Voltage-gated potassium channel subunit beta-2 (Kcnab2) in Mus musculus [P62482]

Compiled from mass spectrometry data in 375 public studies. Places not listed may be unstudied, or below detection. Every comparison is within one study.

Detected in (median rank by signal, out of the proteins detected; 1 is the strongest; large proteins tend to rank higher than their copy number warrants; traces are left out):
N9 microglia [#440 of 6300 (1 study)]
corpus callosum [#460 of 5100 (2 studies, 420 to 490)]
naive CD4+ T cells [#400 of 3500 (4 studies, 370 to 780)]
natural killer cells [#490 of 4600 (2 studies, 400 to 580)]
mammary xenograft tumor (Homo sapiens with Mus musculus) [#690 of 8100 (1 study)]
γδT17 cells [#680 of 6100 (1 study)]
dorsal root ganglion [#790 of 7900 (3 studies, 750 to 1500)]
hippocampus [#570 of 4100 (47 studies, middle half 470 to 790)]
activated splenocytes [#640 of 5000 (1 study)]
hematopoietic progenitor cells [#770 of 6600 (1 study)]
cytotoxic T cells [#820 of 6600 (5 studies, 780 to 1000)]
thalamus [#730 of 5200 (2 studies, 400 to 1100)]
bone marrow neutrophils [#660 of 4000 (3 studies, 640 to 1000)]
frontal cortex [#670 of 4200 (3 studies, 630 to 1500)]
brainstem [#740 of 5000 (2 studies, 280 to 1200)]
spinal cord [#600 of 3300 (5 studies, 370 to 1100)]
cerebral cortex [#720 of 4500 (15 studies, middle half 640 to 1100)]
prefrontal cortex [#810 of 5600 (4 studies, 400 to 1100)]
preosteoclasts [#810 of 5600 (1 study)]
ventral tegmental area [#620 of 3200 (1 study)]
T cells [#780 of 5100 (4 studies, 660 to 1200)]
T-cell blasts [#720 of 4100 (1 study)]
striatum [#770 of 4700 (11 studies, middle half 710 to 900)]
CD4+ T cells [#890 of 6100 (9 studies, middle half 520 to 1100)]
spleen T cells [#660 of 3300 (1 study)]
brain [#780 of 4400 (44 studies, middle half 570 to 1000)]
hippocampal CA pyramidal cell layer [#720 of 3800 (1 study)]
naive CD8+ T cells [#830 of 4700 (2 studies, 820 to 840)]
ventral mesencephalon [#460 of 1500 (1 study)]
medial forebrain bundle [#490 of 1500 (1 study)]
motor cortex [#580 of 2100 (1 study)]
cultured hippocampal neurons [#850 of 4400 (1 study)]
peritoneal macrophages [#1100 of 6800 (1 study)]
mast cells [#1100 of 6600 (1 study)]
Hoxb8-derived macrophages [#970 of 5100 (2 studies, 960 to 980)]
cortex [#790 of 3400 (4 studies, 500 to 2600)]
activated CD4+ T cells [#930 of 4600 (2 studies, 860 to 1000)]
bone marrow-derived macrophages [#900 of 4300 (12 studies, middle half 600 to 1100)]
bone marrow monocytes [#880 of 4100 (1 study)]
caudate putamen [#520 of 1500 (1 study)]
midbrain [#980 of 5100 (1 study)]
Hoxb8-derived neutrophils [#860 of 3900 (1 study)]
blood progenitor cells [#1300 of 8300 (1 study)]
Th17 cells [#960 of 4600 (2 studies, 740 to 1200)]
CD8+ T cells [#1200 of 6500 (15 studies, middle half 1000 to 1300)]
blood myeloid cells [#1100 of 6000 (1 study)]
hippocampal graft (Homo sapiens with Mus musculus) [#1300 of 7600 (1 study)]
preMegE bone marrow progenitors [#970 of 4200 (1 study)]
bone marrow-derived macrophages (Mus musculus with Mycobacterium avium) [#690 of 2100 (1 study)]
mixed forebrain culture [#870 of 3300 (1 study)]
blood basophils [#920 of 3700 (1 study)]
Th2 cells [#1300 of 7200 (2 studies, 1200 to 1400)]
medial prefrontal cortex [#750 of 2400 (1 study)]
dentate gyrus granule cell layer [#940 of 3700 (1 study)]
olfactory bulb [#930 of 3600 (3 studies, 870 to 1000)]
bone marrow inflammatory monocytes [#1300 of 6700 (1 study)]
AML cells [#1200 of 5600 (1 study)]
Hoxb8 progenitor cells [#1100 of 4800 (1 study)]
hippocampal neurons [#1400 of 7300 (2 studies, 1200 to 1500)]
preCFU-E bone marrow progenitors [#1100 of 4400 (1 study)]
B cells [#1300 of 6000 (3 studies, 1000 to 2700)]
activated T cells [#780 of 2300 (1 study)]
cerebellum [#1200 of 4500 (10 studies, middle half 910 to 1700)]
forebrain excitatory neurons [#1200 of 4700 (1 study)]
IMG microglial cells [#1600 of 7700 (2 studies, 1100 to 2100)]
lung neutrophils [#1200 of 4000 (2 studies, 990 to 1300)]
sciatic nerve [#1400 of 5500 (6 studies, 1100 to 2000)]
dorsal root ganglion macrophages [#830 of 1900 (1 study)]
hypothalamus [#1200 of 3900 (9 studies, middle half 1000 to 1300)]
forebrain [#1300 of 4700 (2 studies, 760 to 1900)]
thymus [#1700 of 7800 (3 studies, 1300 to 2700)]
alveolar macrophages [#1300 of 4000 (1 study)]
dentate gyrus [#1200 of 3800 (2 studies, 770 to 1700)]
nucleus accumbens [#840 of 1700 (4 studies, 480 to 1000)]
leukemia stem cells [#1600 of 6100 (2 studies, 1500 to 1700)]
splenic CD4+ T cells [#850 of 1700 (1 study)]
lymph node T cells [#1800 of 7000 (1 study)]
B16 cells [#1600 of 5600 (1 study)]
peritoneal exudate cells [#1500 of 4700 (1 study)]
synovial fluid cells [#1200 of 3100 (1 study)]
ML-1 cells [#1900 of 7000 (1 study)]
BMA3.1A7 cells [#1700 of 5500 (1 study)]
LLC cells [#1700 of 5500 (1 study)]
RAW264.7 cells [#1600 of 5100 (4 studies, 1100 to 2500)]
B16-F10 cells [#2000 of 7400 (1 study)]
activated B cells [#2100 of 7800 (2 studies, 1200 to 2900)]
BV-2 cells [#1900 of 6100 (4 studies, 950 to 2100)]
Purkinje cells [#1300 of 2600 (1 study)]
hippocampal slice culture [#1100 of 1800 (1 study)]
peripheral nerve [#1400 of 2900 (1 study)]
peritoneal mast cells [#1700 of 4700 (1 study)]
reticulocytes [#1300 of 2500 (1 study)]
osteoclasts [#1500 of 3400 (1 study)]
cultured microglia [#2200 of 7000 (1 study)]
marginal zone B cells [#1800 of 4900 (1 study)]
splenic marginal zone B cells [#1800 of 4900 (1 study)]
spleen B cells [#2000 of 5900 (2 studies, 1700 to 2300)]
bone marrow [#2100 of 6200 (3 studies, 1800 to 2100)]
spleen [#2300 of 7000 (10 studies, middle half 1500 to 3500)]
gonadal white adipocytes [#2400 of 7600 (1 study)]
Ba/F3 cells [#2000 of 4900 (3 studies, 1500 to 2500)]
bone marrow-derived dendritic cells [#1500 of 2900 (2 studies, 1300 to 1800)]
induced regulatory T cells [#1800 of 3800 (1 study)]
immortalized macrophages [#2000 of 4900 (1 study)]
GT1-7 cells [#1800 of 3700 (1 study)]
bone marrow pro/pre-B cells [#1900 of 4200 (1 study)]
lung tumor [#2300 of 5500 (1 study)]
immortalized bone marrow-derived macrophages [#2000 of 4300 (4 studies, 1800 to 2300)]
primary neurons [#3000 of 9200 (1 study)]
E0771 cells [#2400 of 6000 (1 study)]
liver-recruited macrophages [#2200 of 4600 (1 study)]
bone marrow-derived dendritic cells (Mus musculus with Murine coronavirus) [#1600 of 2600 (1 study)]
calvaria [#2200 of 4600 (1 study)]
spinal cord stem cell cultures [#2900 of 7700 (1 study)]
lens fiber cells [#1600 of 2400 (1 study)]
forearm bone [#2700 of 6400 (1 study)]
J774A.1 cells [#2600 of 5900 (1 study)]
cortico-hippocampal neurons [#2200 of 3800 (1 study)]
pre-B cells [#2000 of 3100 (1 study)]
NIH-3T3 cells [#2500 of 4900 (3 studies, 2000 to 3100)]
neural retina [#2800 of 6200 (2 studies, 2700 to 2900)]
retina [#2800 of 6100 (5 studies, 2600 to 3800)]
pelvis [#2800 of 6100 (1 study)]
brain endothelial cells [#3100 of 7200 (1 study)]
NSC-34 cells [#3000 of 6300 (1 study)]
spinal cord macrophages [#3500 of 8400 (1 study)]
embryonic cerebral cortex [#2800 of 5300 (1 study)]
lineage-negative bone marrow cells [#2500 of 4000 (1 study)]
MH22a cells [#3200 of 6300 (1 study)]
femur [#3200 of 6200 (1 study)]
splenic red pulp macrophages [#3500 of 6400 (1 study)]
neuroblastoma tumor [#4200 of 8200 (2 studies, 2800 to 5500)]
epididymal white adipose tissue [#3400 of 5500 (2 studies, 3100 to 3700)]
thoracic aorta [#4200 of 7900 (1 study)]
astrocytes [#3900 of 6800 (2 studies, 3200 to 4700)]
visceral adipose tissue [#4600 of 8700 (1 study)]
microglia [#4400 of 7400 (3 studies, 760 to 6700)]
cortical neurons [#4500 of 7700 (2 studies, 4300 to 4700)]
embryo head [#4400 of 7400 (1 study)]
lung [#4100 of 6500 (6 studies, 1700 to 5200)]
colon [#5100 of 8200 (2 studies, 4500 to 5700)]
subcutaneous adipose tissue [#5300 of 8700 (1 study)]
MIN6 cells [#5500 of 8300 (1 study)]

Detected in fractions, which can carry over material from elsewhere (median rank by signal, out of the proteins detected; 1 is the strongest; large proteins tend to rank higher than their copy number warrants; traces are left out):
brain and spinal cord, myelin [#85 of 4400 (1 study)]
spinal cord, insoluble fraction [#150 of 3800 (1 study)]
forebrain, integral membranes [#180 of 1900 (1 study)]
T-cell blasts, T-cell immunological synaptosomes [#250 of 3300 (1 study)]
brain, myelin [#150 of 1000 (3 studies, 120 to 180)]
hippocampus, P2 membrane fraction [#310 of 2900 (1 study)]
brain, synaptic vesicles [#340 of 3100 (1 study)]
brain, membranes [#440 of 3900 (3 studies, 300 to 580)]
hippocampus, synaptosomes [#480 of 4800 (5 studies, 420 to 660)]
inferior colliculus, synaptosome-enriched P2 fraction [#530 of 4700 (1 study)]
cerebral cortex, synaptosomes [#630 of 6400 (2 studies, 560 to 690)]
induced regulatory T cells, cell surface [#410 of 2400 (1 study)]
striatum, synaptosomes [#750 of 7800 (1 study)]
brain, extracellular vesicles [#350 of 1700 (4 studies, 280 to 400)]
hippocampus, FACS-sorted mossy fiber synaptosomes [#430 of 2400 (1 study)]
brain, mitochondria [#440 of 2400 (1 study)]
brain, synaptoneurosomes [#600 of 4300 (1 study)]
striatum, synaptic membranes [#490 of 2700 (2 studies, 460 to 520)]
brain, synaptosomes [#410 of 1800 (1 study)]
synaptosomes [#530 of 3000 (1 study)]
T-cell blasts, exosomes [#540 of 3100 (1 study)]
bone marrow, cytoplasm [#840 of 7300 (1 study)]
cerebral cortex, synaptoneurosomes [#730 of 5500 (2 studies, 560 to 900)]
hippocampus, cytosol [#1000 of 7800 (1 study)]
frontal cortex, synaptosomes [#630 of 2800 (1 study)]
MH-S cells, extracellular vesicles [#800 of 4300 (1 study)]
bone marrow neutrophils, neutrophil extracellular traps [#870 of 4600 (1 study)]
J774 macrophages, light membranes [#740 of 3100 (1 study)]
cortical neuron neurites, neurites [#1100 of 4500 (1 study)]
cerebral cortex, cytosol [#1400 of 8200 (1 study)]
mesothelial cells, cytosol [#1200 of 4200 (1 study)]
bone marrow neutrophils, neutrophil extracellular traps (Mus musculus with SFTS virus) [#1200 of 4200 (1 study)]
cortical neuron soma, soma [#1500 of 5800 (1 study)]
gonadal white adipocytes, culture medium [#1900 of 6900 (1 study)]

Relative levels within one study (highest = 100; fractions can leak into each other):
brain 100, kidney 11, liver 10
spleen 100, thymus 64, lung 25
BV-2 cells 100, cultured microglia 82, microglia 3
hippocampus 100, cerebral cortex 69, cerebellum 45
brain 100, bone marrow 18, spleen 11, subcutaneous white adipose tissue 6, down to large intestine 2
dorsal spinal cord 100, dorsal root ganglion 41, sciatic nerve 24, paw skin 3
tectum 100, hippocampus 78, frontal cortex 75, striatum 69, down to cerebellum 47

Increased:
splenic follicular B cells from mice, sorted and activated in culture with anti-IgM and IL-4 for 24 h; Myc knockout vs control: 1.7x (n=3)
brain of C57BL/6J mice; 4 weeks vs 1 week of age: 5.8x (n=9)
mitochondria isolated from immortalized mouse brown adipocytes differentiated in culture; Mtch2 siRNA knockdown vs control siRNA: 2.5x (n=4)
epididymal visceral white adipose tissue of mice; 8 weeks high-fat diet vs 8 weeks regular chow: 9.7x (n=5)
epididymal visceral white adipose tissue of mice; 4 weeks high-fat diet then 4 weeks chow vs 8 weeks regular chow: 10x (n=5)
medium conditioned for 24 h by gonadal white adipose tissue adipocytes from high-fat-diet-fed mice; medium from Atg7 knockout adipocytes vs medium from wild type adipocytes, both on high-fat diet: 2.4x (n=4)
neutrophils differentiated from mouse Hoxb8 cells for 4 days vs mouse Hoxb8 cell-derived progenitors, before differentiation; day 4 neutrophils vs day 0 progenitors, control cells: 1.6x (n=3)
kidney of C57BL/6J mice; 4 weeks vs 1 week of age: 2x (n=10)
pancreas of mice; cerulein-induced acute pancreatitis vs sham: 2.9x (n=6)
pancreatic islets of female mice; beta-cell Vps41 knockout vs floxed control: 2.1x (n=3)
proximal colon of mice; treated vs untreated: 1.8x (n=8)
back skin of adult mice; imiquimod with vehicle gel vs vehicle gel only: 1.5x (n=6)
spleen of C57BL/6J mice; 4 weeks vs 1 week of age: 1.6x (n=10)

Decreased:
primary B cells from mouse lymph nodes, activated in culture; LPS + IL-4 stimulation vs naive: 2.4x (n=3)
primary B cells from mouse lymph nodes; activated vs naive: 3.7x (n=3)
CD19+ B cells sorted from lymph nodes of adult C57BL/6 mice; LPS and IL-4 (24 h) vs naive: 1.8x (n=3)
B cells purified from lymph nodes of adult C57BL/6 mice; anti-CD40 (40 h) vs naive: 1.8x (n=3)
B cells purified from lymph nodes of adult C57BL/6 mice; anti-CD40 + IL-4 (40 h) vs naive: 3x (n=3)
B cells purified from lymph nodes of adult C57BL/6 mice; anti-IgM (40 h) vs naive: 3.6x (n=3)
B cells purified from lymph nodes of adult C57BL/6 mice; anti-IgM + anti-CD40 (40 h) vs naive: 3.6x (n=3); this study has 2 more such comparisons
CD8+ T cells from wild-type mice; CD3/CD28 stimulation for 48 h vs not stimulated, Foxk1 knockout: 1.7x (n=4)
inguinal white adipose tissue of adult male C57BL/6J mice; high-fat diet-induced obesity vs chow-fed control: 2.1x (n=5)
mouse MBEC4 brain microvascular endothelial cells; low arginine vs normal arginine medium, both with GCN2iB: 1.5x (n=3)
naive CD4+ T cells purified from spleens of mice; 24 h activation with anti-CD3/CD28 vs resting, young mice: 1.8x (n=3)
sorted blood reticulocytes of mice; Ypel5 conditional knockout vs wild type: 1.4x (n=3)
sciatic nerve of 4-week-old female mice; spared nerve injury vs sham surgery, 14 days after: 1.7x (n=5)
sciatic nerve of 4-week-old male mice; spared nerve injury vs sham surgery, 14 days after: 1.9x (n=6)
sorted male germ cells from mouse testis; zygotene vs leptotene spermatocytes: 5.1x (n=3)
subcutaneous white adipose tissue of male C57BL/6J mice; cold (5 °C) vs thermoneutral (30 °C), 3 weeks: 2.1x (n=5)

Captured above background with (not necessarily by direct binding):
BioID streptavidin pull-downs from cultured mouse cortical neurons; CNTNAP2 BioID pull-down vs luciferase BioID control: 2.3x (n=3)
anti-FLAG pull-downs from hippocampus of P150 mice; PSD95-FLAG pull-down vs no-FLAG control: quantified only in P150 hippocampus WT (n=3)
phagosome lumen proximity-labeling pull-downs from immortalized mouse bone marrow-derived macrophages; HRP-coated bead phagosome labeling vs BSA-coated bead (no HRP) control: quantified only in HRP bead (n=3)
phagosome lumen proximity-labeling pull-downs from immortalized mouse bone marrow-derived macrophages; HRP-coated E. coli phagosome labeling vs unlabeled E. coli control: quantified only in HRP E. coli (n=3)
streptavidin pull-downs from medial forebrain bundle of adult mice with APEX2 expressed in dopaminergic neurons; APEX2 labeling vs APEX2-negative control: 3.7x (n=4)
streptavidin pull-downs from striatum of adult mice with APEX2 expressed in dopaminergic neurons; APEX2 labeling vs APEX2-negative control: 15x (n=4)
streptavidin pull-downs from ventral midbrain of adult mice with APEX2 expressed in dopaminergic neurons; APEX2 labeling vs APEX2-negative control: 7.8x (n=4)

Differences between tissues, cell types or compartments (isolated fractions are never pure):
Mus musculus; brain capillary fraction vs whole brain lysate: 5.1x lower (n=4)
Mus musculus; isolated brain endothelial cells vs full brain tissue: 19x lower (n=4)
Mus musculus synaptic membranes; cerebellum vs hippocampus, males: 1.6x lower (n=4)
Mus musculus; cerebellum vs frontal cortex: 1.6x lower (n=8)
Mus musculus; dorsal spinal cord vs dorsal root ganglia: 2.5x higher (n=6)
Mus musculus; kidney vs brain: 9x lower (n=2)
Mus musculus; kidney vs brain: 9.2x lower (n=2)
Mus musculus; liver vs brain: 10x lower (n=2)
Mus musculus nuclear extract; lung vs liver, ZT7: quantified only in Lung ZT7 (n=3)
Mus musculus nuclear extract; lung vs liver, ZT10: quantified only in Lung ZT10 (n=3)
Mus musculus T-cell blasts; TIS vs parental cell lysate: 5.2x higher (n=3)
Mus musculus T-cell blasts; exosomes vs parental cell lysate: 2.9x higher (n=3)
Mus musculus T-cell blasts; TIS vs parental cell lysate: 7.6x higher (n=3)
Mus musculus T-cell blasts; exosomes vs parental cell lysate: 2.5x higher (n=3)
Mus musculus; thymus vs spleen: 1.8x lower (n=3)

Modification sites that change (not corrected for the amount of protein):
S20 phosphorylation (P62482): cultured hippocampal neurons from mouse embryos (DIV21); high KCl (56 mM, 5 min) vs low KCl (5.6 mM, 5 min): 2.1x lower (n=4)